# PP_1503 DUF4398 domain-containing protein, Pseudomonas putida

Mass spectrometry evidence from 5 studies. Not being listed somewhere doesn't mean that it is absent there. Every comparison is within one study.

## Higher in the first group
- Pseudomonas putida KT2440 engineered strain 2595 | 24 h vs 8 h in deepwell plates | 5.8× (n=3)
- Pseudomonas putida KT2440 engineered strain 2595 | 48 h vs 8 h in deepwell plates | 4.9× (n=3)
- Pseudomonas putida KT2440 engineered strain 2595 | 24 h vs 8 h in tubes | 3.2× (n=3)
- Pseudomonas putida KT2440 engineered strain 2595 | 48 h vs 8 h in tubes | 5.3× (n=3)
- Pseudomonas putida KT2440 CRISPRi strains engineered for isoprenol production | CRISPRi PP_0368+PP_0751+PP_4189 vs control strain | 1.8× (n=3)
- Pseudomonas putida KT2440 CRISPRi strains engineered for isoprenol production | CRISPRi PP_0751+PP_4191 vs control strain | 2.3× (n=3)
- Pseudomonas putida KT2440 CRISPRi strains engineered for isoprenol production | CRISPRi PP_0751+PP_4192 vs control strain | 2.2× (n=3)
- Pseudomonas putida KT2440 cells in early exponential growth | 0.2 mM NaF vs no NaF in crcB deletion | 10× (n=3)
- Pseudomonas putida KT2440 cells | 50 uM PQQ vs DMSO, start-phase culture | 1.6× (n=4)

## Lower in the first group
- engineered Pseudomonas putida KT2440 strain grown in M9 minimal medium | p-coumarate added to D-alanine and L-malate vs D-alanine and L-malate alone | 2× (n=3)
- Pseudomonas putida KT2440 isoprenol-producing CRISPRi strains | CRISPRi of PP_0813, PP_0814 vs control strain | 7.1× (n=3)
- Pseudomonas putida KT2440 CRISPRi strains engineered for isoprenol production | CRISPRi PP_0368+PP_0751+PP_0812+PP_0815 vs control strain | 1.6× (n=3)
- Pseudomonas putida KT2440 CRISPRi strains engineered for isoprenol production | CRISPRi PP_0368+PP_0751+PP_0812 vs control strain | 1.6× (n=3)
- Pseudomonas putida KT2440 CRISPRi strains engineered for isoprenol production | CRISPRi PP_0368+PP_0751+PP_0813 vs control strain | 2.5× (n=3)
- Pseudomonas putida KT2440 CRISPRi strains engineered for isoprenol production | CRISPRi PP_0368+PP_0812+PP_0813+PP_0815 vs control strain | 2× (n=3); this study has 8 more such comparisons